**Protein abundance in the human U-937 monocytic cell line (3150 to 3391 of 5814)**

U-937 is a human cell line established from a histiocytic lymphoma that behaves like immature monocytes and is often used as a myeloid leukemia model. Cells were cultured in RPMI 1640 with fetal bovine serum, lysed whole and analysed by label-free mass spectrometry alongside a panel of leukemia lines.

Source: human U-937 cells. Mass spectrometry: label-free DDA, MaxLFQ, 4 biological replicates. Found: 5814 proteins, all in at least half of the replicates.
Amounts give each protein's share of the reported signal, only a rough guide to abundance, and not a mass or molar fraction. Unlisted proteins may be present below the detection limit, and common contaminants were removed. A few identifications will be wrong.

| symbol | accession | name | amount (ppm) |
| --- | --- | --- | --- |
| IRAK1 | P51617 | Interleukin-1 receptor-associated kinase 1 | 27 |
| ZNF451 | Q9Y4E5 | E3 SUMO-protein ligase ZNF451 | 27 |
| RBIS | Q8N0T1 | Ribosomal biogenesis factor | 27 |
| SMG1 | Q96Q15 | Serine/threonine-protein kinase SMG1 | 27 |
| POLD3 | Q15054 | DNA polymerase delta subunit 3 | 27 |
| PYM1 | Q9BRP8 | Partner of Y14 and mago | 27 |
| PRKACA | P17612 | cAMP-dependent protein kinase catalytic subunit alpha | 27 |
| GPN1 | Q9HCN4 | GPN-loop GTPase 1 | 27 |
| BNIP1 | Q12981 | Vesicle transport protein SEC20 | 27 |
| PPIL2 | Q13356 | RING-type E3 ubiquitin-protein ligase PPIL2 | 27 |
| ANKRD17 | O75179 | Ankyrin repeat domain-containing protein 17 | 27 |
| PINX1 | Q96BK5 | PIN2/TERF1-interacting telomerase inhibitor 1 | 27 |
| ERI1 | Q8IV48 | 3'-5' exoribonuclease 1 | 27 |
| CPNE2 | Q96FN4 | Copine-2 | 27 |
| LYST | Q99698 | Lysosomal-trafficking regulator | 27 |
| PTER | Q96BW5 | N-acetyltaurine hydrolase | 27 |
| EMP3 | P54852 | Epithelial membrane protein 3 | 27 |
| RBM5 | P52756 | RNA-binding protein 5 | 27 |
| COMMD10 | Q9Y6G5 | COMM domain-containing protein 10 | 27 |
| TXNRD2 | Q9NNW7 | Thioredoxin reductase 2, mitochondrial | 27 |
| GOLGA4 | Q13439 | Golgin subfamily A member 4 | 27 |
| NDUFS8 | O00217 | NADH dehydrogenase [ubiquinone] iron-sulfur protein 8, mitochondrial | 27 |
| KDSR | Q06136 | 3-ketodihydrosphingosine reductase | 27 |
| FGD3 | Q5JSP0 | FYVE, RhoGEF and PH domain-containing protein 3 | 27 |
| SYNGR2 | O43760 | Synaptogyrin-2 | 27 |
| RAF1 | P04049 | RAF proto-oncogene serine/threonine-protein kinase | 27 |
| RABGGTA | Q92696 | Geranylgeranyl transferase type-2 subunit alpha | 27 |
| MED1 | Q15648 | Mediator of RNA polymerase II transcription subunit 1 | 27 |
| SHC1 | P29353 | SHC-transforming protein 1 | 27 |
| NECAP2 | Q9NVZ3 | Adaptin ear-binding coat-associated protein 2 | 27 |
| MRPL24 | Q96A35 | Large ribosomal subunit protein uL24m | 27 |
| MT-CO3 | P00414 | Cytochrome c oxidase subunit 3 | 27 |
| SELENOF | O60613 | Selenoprotein F | 27 |
| QTRT1 | Q9BXR0 | Queuine tRNA-ribosyltransferase catalytic subunit 1 | 27 |
| GALNT1 | Q10472 | Polypeptide N-acetylgalactosaminyltransferase 1 | 27 |
| HPF1 | Q9NWY4 | Histone PARylation factor 1 | 27 |
| NDUFB9 | Q9Y6M9 | NADH dehydrogenase [ubiquinone] 1 beta subcomplex subunit 9 | 27 |
| VPS28 | Q9UK41 | Vacuolar protein sorting-associated protein 28 homolog | 27 |
| TSC22D4 | Q9Y3Q8 | TSC22 domain family protein 4 | 27 |
| MRPS35 | P82673 | Small ribosomal subunit protein mS35 | 27 |
| PIGK | Q92643 | GPI-anchor transamidase | 27 |
| TTK | P33981 | Dual specificity protein kinase TTK | 27 |
| NSMCE2 | Q96MF7 | E3 SUMO-protein ligase NSE2 | 27 |
| PAXX | Q9BUH6 | Protein PAXX | 27 |
| RAP2B | P61225 | Ras-related protein Rap-2b | 27 |
| NDC1 | Q9BTX1 | Nucleoporin NDC1 | 27 |
| MRPS16 | Q9Y3D3 | Small ribosomal subunit protein bS16m | 27 |
| UTP25 | Q68CQ4 | U3 small nucleolar RNA-associated protein 25 homolog | 27 |
| NAGK | Q9UJ70 | N-acetyl-D-glucosamine kinase | 26 |
| CBX1 | P83916 | Chromobox protein homolog 1 | 26 |
| DDX31 | Q9H8H2 | ATP-dependent DNA helicase DDX31 | 26 |
| NUF2 | Q9BZD4 | Kinetochore protein Nuf2 | 26 |
| PLEKHF1 | Q96S99 | Pleckstrin homology domain-containing family F member 1 | 26 |
| UBQLN2 | Q9UHD9 | Ubiquilin-2 | 26 |
| COIL | P38432 | Coilin | 26 |
| TBCC | Q15814 | Tubulin-specific chaperone C | 26 |
| VPS33B | Q9H267 | Vacuolar protein sorting-associated protein 33B | 26 |
| NDUFAF3 | Q9BU61 | NADH dehydrogenase [ubiquinone] 1 alpha subcomplex assembly factor 3 | 26 |
| RABEP2 | Q9H5N1 | Rab GTPase-binding effector protein 2 | 26 |
| APOBEC3B | Q9UH17 | DNA dC->dU-editing enzyme APOBEC-3B | 26 |
| OGA | O60502 | Protein O-GlcNAcase | 26 |
| INTS14 | Q96SY0 | Integrator complex subunit 14 | 26 |
| POLR2G | P62487 | DNA-directed RNA polymerase II subunit RPB7 | 26 |
| PRPSAP1 | Q14558 | Phosphoribosyl pyrophosphate synthase-associated protein 1 | 26 |
| UTP11 | Q9Y3A2 | Probable U3 small nucleolar RNA-associated protein 11 | 26 |
| GAMT | Q14353 | Guanidinoacetate N-methyltransferase | 26 |
| CXorf38 | Q8TB03 | Uncharacterized protein CXorf38 | 26 |
| HAGH | Q16775 | Hydroxyacylglutathione hydrolase, mitochondrial | 26 |
| F5H0B0 | F5H0B0 |  | 26 |
| ABCC4 | O15439 | ATP-binding cassette sub-family C member 4 | 26 |
| TRAPPC5 | Q8IUR0 | Trafficking protein particle complex subunit 5 | 26 |
| CKS2 | P33552 | Cyclin-dependent kinases regulatory subunit 2 | 26 |
| SREK1 | Q8WXA9 | Splicing regulatory glutamine/lysine-rich protein 1 | 26 |
| INTS6 | Q9UL03 | Integrator complex subunit 6 | 26 |
| LIN7C | Q9NUP9 | Protein lin-7 homolog C | 26 |
| MVD | P53602 | Diphosphomevalonate decarboxylase | 26 |
| JAGN1 | Q8N5M9 | Protein jagunal homolog 1 | 26 |
| GADD45GIP1 | Q8TAE8 | Large ribosomal subunit protein mL64 | 26 |
| TXN2 | Q99757 | Thioredoxin, mitochondrial | 26 |
| ELOVL5 | Q9NYP7 | Very long chain fatty acid elongase 5 | 26 |
| HMOX1 | P09601 | Heme oxygenase 1 | 26 |
| FTH1 | P02794 | Ferritin heavy chain | 26 |
| ORMDL1 | Q9P0S3 | ORM1-like protein 1 | 26 |
| SCRN3 | Q0VDG4 | Secernin-3 | 26 |
| SMC6 | Q96SB8 | Structural maintenance of chromosomes protein 6 | 26 |
| MRPL58 | Q14197 | Large ribosomal subunit protein mL62 | 26 |
| TPM1 | P09493 | Tropomyosin alpha-1 chain | 26 |
| ASPSCR1 | Q9BZE9 | Tether containing UBX domain for GLUT4 | 26 |
| ADGRA2 | Q96PE1 | Adhesion G protein-coupled receptor A2 | 26 |
| HDHD2 | Q9H0R4 | Haloacid dehalogenase-like hydrolase domain-containing protein 2 | 26 |
| TCIRG1 | Q13488 | V-type proton ATPase 116 kDa subunit a 3 | 26 |
| PIH1D1 | Q9NWS0 | PIH1 domain-containing protein 1 | 26 |
| REPIN1 | Q9BWE0 | DNA-binding protein REPIN1 | 26 |
| ADGRG3 | Q86Y34 | Adhesion G protein-coupled receptor G3 | 26 |
| ARFIP1 | P53367 | Arfaptin-1 | 26 |
| NT5C3A | Q9H0P0 | Cytosolic 5'-nucleotidase 3A | 26 |
| ZZEF1 | O43149 | Zinc finger ZZ-type and EF-hand domain-containing protein 1 | 26 |
| EMSY | Q7Z589 | BRCA2-interacting transcriptional repressor EMSY | 26 |
| HIP1R | O75146 | Huntingtin-interacting protein 1-related protein | 26 |
| TAP1 | Q03518 | Antigen peptide transporter 1 | 26 |
| TATDN1 | Q6P1N9 | Deoxyribonuclease TATDN1 | 26 |
| ACSF3 | Q4G176 | Malonate--CoA ligase ACSF3, mitochondrial | 26 |
| MAP3K7 | O43318 | Mitogen-activated protein kinase kinase kinase 7 | 26 |
| CNTRL | Q7Z7A1 | Centriolin | 26 |
| EXOSC3 | Q9NQT5 | Exosome complex component RRP40 | 26 |
| APOOL | Q6UXV4 | MICOS complex subunit MIC27 | 26 |
| NDUFC2/NDUFC2-KCTD14 | O95298 | NADH dehydrogenase [ubiquinone] 1 subunit C2 | 26 |
| TMEM205 | Q6UW68 | Transmembrane protein 205 | 26 |
| CDC20 | Q12834 | Cell division cycle protein 20 homolog | 26 |
| PPP4R3B | Q5MIZ7 | Serine/threonine-protein phosphatase 4 regulatory subunit 3B | 25 |
| GDE1 | Q9NZC3 | Glycerophosphodiester phosphodiesterase 1 | 25 |
| POLR3A | O14802 | DNA-directed RNA polymerase III subunit RPC1 | 25 |
| ZNF428 | Q96B54 | Zinc finger protein 428 | 25 |
| ABR | Q12979 | Active breakpoint cluster region-related protein | 25 |
| GAS7 | O60861 | Growth arrest-specific protein 7 | 25 |
| POM121 | Q96HA1 | Nuclear envelope pore membrane protein POM 121 | 25 |
| FYB1 | O15117 | FYN-binding protein 1 | 25 |
| CSNK1D | P48730 | Casein kinase I isoform delta | 25 |
| TBC1D23 | Q9NUY8 | TBC1 domain family member 23 | 25 |
| SCARB2 | Q14108 | Lysosome membrane protein 2 | 25 |
| MRPL9 | Q9BYD2 | Large ribosomal subunit protein bL9m | 25 |
| TRIM26 | Q12899 | Tripartite motif-containing protein 26 | 25 |
| BUB1 | O43683 | Mitotic checkpoint serine/threonine-protein kinase BUB1 | 25 |
| SPAG5 | Q96R06 | Sperm-associated antigen 5 | 25 |
| TCF12 | Q99081 | Transcription factor 12 | 25 |
| PTTG1IP | P53801 | Pituitary tumor-transforming gene 1 protein-interacting protein | 25 |
| BST2 | Q10589 | Bone marrow stromal antigen 2 | 25 |
| SHKBP1 | Q8TBC3 | SH3KBP1-binding protein 1 | 25 |
| NEK7 | Q8TDX7 | Serine/threonine-protein kinase Nek7 | 25 |
| TRIM56 | Q9BRZ2 | E3 ubiquitin-protein ligase TRIM56 | 25 |
| TRIM16 | O95361 | Tripartite motif-containing protein 16 | 25 |
| USP22 | Q9UPT9 | Ubiquitin carboxyl-terminal hydrolase 22 | 25 |
| SORBS3 | O60504 | Vinexin | 25 |
| DLG1 | Q12959 | Disks large homolog 1 | 25 |
| FMR1 | Q06787 | Fragile X messenger ribonucleoprotein 1 | 25 |
| RIOK2 | Q9BVS4 | Serine/threonine-protein kinase RIO2 | 25 |
| PSD4 | Q8NDX1 | PH and SEC7 domain-containing protein 4 | 25 |
| MTR | Q99707 | Methionine synthase | 25 |
| UBFD1 | O14562 | Ubiquitin domain-containing protein UBFD1 | 25 |
| ZNF148 | Q9UQR1 | Zinc finger protein 148 | 25 |
| NPC1 | O15118 | NPC intracellular cholesterol transporter 1 | 25 |
| ZNF622 | Q969S3 | Cytoplasmic 60S subunit biogenesis factor ZNF622 | 25 |
| CASP8 | Q14790 | Caspase-8 | 25 |
| ATP6V0D1 | P61421 | V-type proton ATPase subunit d 1 | 25 |
| CMTR1 | Q8N1G2 | Cap-specific mRNA (nucleoside-2'-O-)-methyltransferase 1 | 25 |
| MYD88 | Q99836 | Myeloid differentiation primary response protein MyD88 | 25 |
| MRPS24 | Q96EL2 | Small ribosomal subunit protein uS3m | 25 |
| SRBD1 | Q8N5C6 | S1 RNA-binding domain-containing protein 1 | 25 |
| SPCS1 | Q9Y6A9 | Signal peptidase complex subunit 1 | 25 |
| GTF3C3 | Q9Y5Q9 | General transcription factor 3C polypeptide 3 | 25 |
| DCTD | P32321 | Deoxycytidylate deaminase | 25 |
| HMGN4 | O00479 | High mobility group nucleosome-binding domain-containing protein 4 | 25 |
| GBP1 | P32455 | Guanylate-binding protein 1 | 25 |
| SAAL1 | Q96ER3 | Protein SAAL1 | 25 |
| UTP23 | Q9BRU9 | rRNA-processing protein UTP23 homolog | 25 |
| FASTKD5 | Q7L8L6 | FAST kinase domain-containing protein 5, mitochondrial | 25 |
| SRA1 | Q9HD15 | Steroid receptor RNA activator 1 | 25 |
| KDELR1 | P24390 | ER lumen protein-retaining receptor 1 | 25 |
| DAGLB | Q8NCG7 | Diacylglycerol lipase-beta | 25 |
| GTPBP10 | A4D1E9 | GTP-binding protein 10 | 25 |
| MCEMP1 | Q8IX19 | Mast cell-expressed membrane protein 1 | 25 |
| SYNE2 | Q8WXH0 | Nesprin-2 | 25 |
| CDCA2 | Q69YH5 | Cell division cycle-associated protein 2 | 24 |
| LNPK | Q9C0E8 | Endoplasmic reticulum junction formation protein lunapark | 24 |
| PRKAG1 | P54619 | 5'-AMP-activated protein kinase subunit gamma-1 | 24 |
| TRMT2A | Q8IZ69 | tRNA (uracil-5-)-methyltransferase homolog A | 24 |
| TLK2 | Q86UE8 | Serine/threonine-protein kinase tousled-like 2 | 24 |
| CLN6 | Q9NWW5 | Ceroid-lipofuscinosis neuronal protein 6 | 24 |
| ARID1B | Q8NFD5 | AT-rich interactive domain-containing protein 1B | 24 |
| ADD3 | Q9UEY8 | Gamma-adducin | 24 |
| SNAP29 | O95721 | Synaptosomal-associated protein 29 | 24 |
| MRPL43 | Q8N983 | Large ribosomal subunit protein mL43 | 24 |
| IFT25 | Q9Y547 | Intraflagellar transport protein 25 homolog | 24 |
| SEPTIN3 | Q9UH03 | Neuronal-specific septin-3 | 24 |
| DRAP1 | Q14919 | Dr1-associated corepressor | 24 |
| AKT1 | P31749 | RAC-alpha serine/threonine-protein kinase | 24 |
| SP3 | Q02447 | Transcription factor Sp3 | 24 |
| MCU | Q8NE86 | Calcium uniporter protein, mitochondrial | 24 |
| OSBPL9 | Q96SU4 | Oxysterol-binding protein-related protein 9 | 24 |
| TBC1D2B | Q9UPU7 | TBC1 domain family member 2B | 24 |
| SLC43A3 | Q8NBI5 | Equilibrative nucleobase transporter 1 | 24 |
| ORC3 | Q9UBD5 | Origin recognition complex subunit 3 | 24 |
| KNOP1 | Q1ED39 | Lysine-rich nucleolar protein 1 | 24 |
| LANCL2 | Q9NS86 | LanC-like protein 2 | 24 |
| INTS7 | Q9NVH2 | Integrator complex subunit 7 | 24 |
| TRMT61B | Q9BVS5 | tRNA (adenine(58)-N(1))-methyltransferase, mitochondrial | 24 |
| DERL1 | Q9BUN8 | Derlin-1 | 24 |
| COX20 | Q5RI15 | Cytochrome c oxidase assembly protein COX20, mitochondrial | 24 |
| HAUS7 | Q99871 | HAUS augmin-like complex subunit 7 | 24 |
| COX6A1 | P12074 | Cytochrome c oxidase subunit 6A1, mitochondrial | 24 |
| ALKBH2 | Q6NS38 | DNA oxidative demethylase ALKBH2 | 24 |
| IL2RG | P31785 | Cytokine receptor common subunit gamma | 24 |
| COG2 | Q14746 | Conserved oligomeric Golgi complex subunit 2 | 24 |
| CFAP20 | Q9Y6A4 | Cilia- and flagella-associated protein 20 | 24 |
| DDX55 | Q8NHQ9 | ATP-dependent RNA helicase DDX55 | 24 |
| ZFAND6 | Q6FIF0 | AN1-type zinc finger protein 6 | 24 |
| HMGCL | P35914 | Hydroxymethylglutaryl-CoA lyase, mitochondrial | 24 |
| NLE1 | Q9NVX2 | Notchless protein homolog 1 | 24 |
| LIMD1 | Q9UGP4 | LIM domain-containing protein 1 | 24 |
| ZNF281 | Q9Y2X9 | Zinc finger protein 281 | 24 |
| UFM1 | P61960 | Ubiquitin-fold modifier 1 | 24 |
| NUCB1 | Q02818 | Nucleobindin-1 | 24 |
| CEP57 | Q86XR8 | Centrosomal protein of 57 kDa | 24 |
| SRGN | P10124 | Serglycin | 24 |
| POLR3E | Q9NVU0 | DNA-directed RNA polymerase III subunit RPC5 | 24 |
| RBM38/RBM24 | Q9H0Z9 | RNA-binding protein 38 | 24 |
| TDP1 | Q9NUW8 | Tyrosyl-DNA phosphodiesterase 1 | 24 |
| CCNA2 | P20248 | Cyclin-A2 | 24 |
| PTPRA | P18433 | Receptor-type tyrosine-protein phosphatase alpha | 24 |
| KIF13B | Q9NQT8 | Kinesin-like protein KIF13B | 24 |
| GABPB1 | Q06547 | GA-binding protein subunit beta-1 | 24 |
| UBE2E1 | P51965 | Ubiquitin-conjugating enzyme E2 E1 | 24 |
| POLR2L | P62875 | DNA-directed RNA polymerases I, II, and III subunit RPABC5 | 24 |
| CEP55 | Q53EZ4 | Centrosomal protein of 55 kDa | 24 |
| APOBEC3C | Q9NRW3 | DNA dC->dU-editing enzyme APOBEC-3C | 24 |
| PLBD2 | Q8NHP8 | Putative phospholipase B-like 2 | 24 |
| BRI3BP | Q8WY22 | BRI3-binding protein | 24 |
| UBE2J1 | Q9Y385 | Ubiquitin-conjugating enzyme E2 J1 | 24 |
| MARK2 | Q7KZI7 | Serine/threonine-protein kinase MARK2 | 23 |
| NSRP1 | Q9H0G5 | Nuclear speckle splicing regulatory protein 1 | 23 |
| RNF214 | Q8ND24 | RING finger protein 214 | 23 |
| MAN2A1 | Q16706 | Alpha-mannosidase 2 | 23 |
| KMT2A | Q03164 | Histone-lysine N-methyltransferase 2A | 23 |
| ZMAT2 | Q96NC0 | Zinc finger matrin-type protein 2 | 23 |
| PRPF39 | Q86UA1 | Pre-mRNA-processing factor 39 | 23 |
| MRPL30 | Q8TCC3 | Large ribosomal subunit protein uL30m | 23 |
| CYBA | P13498 | Cytochrome b-245 light chain | 23 |
| TGFB1 | P01137 | Transforming growth factor beta-1 proprotein | 23 |
| PHKA2 | P46019 | Phosphorylase b kinase regulatory subunit alpha, liver isoform | 23 |
| IL18 | Q14116 | Interleukin-18 | 23 |
| OFD1 | O75665 | Centriole and centriolar satellite protein OFD1 | 23 |
| PSMB10 | P40306 | Proteasome subunit beta type-10 | 23 |
| ARMC10 | Q8N2F6 | Armadillo repeat-containing protein 10 | 23 |
| USP16 | Q9Y5T5 | Ubiquitin carboxyl-terminal hydrolase 16 | 23 |
| BAG1 | Q99933 | BAG family molecular chaperone regulator 1 | 23 |
| STAG1 | Q8WVM7 | Cohesin subunit SA-1 | 23 |
| PPP2R5C | Q13362 | Serine/threonine-protein phosphatase 2A 56 kDa regulatory subunit gamma isoform | 23 |
| GMIP | Q9P107 | GEM-interacting protein | 23 |
| URI1 | O94763 | Unconventional prefoldin RPB5 interactor 1 | 23 |
| DDX49 | Q9Y6V7 | Probable ATP-dependent RNA helicase DDX49 | 23 |
| USP34 | Q70CQ2 | Ubiquitin carboxyl-terminal hydrolase 34 | 23 |
| CD99L2 | Q8TCZ2 | CD99 antigen-like protein 2 | 23 |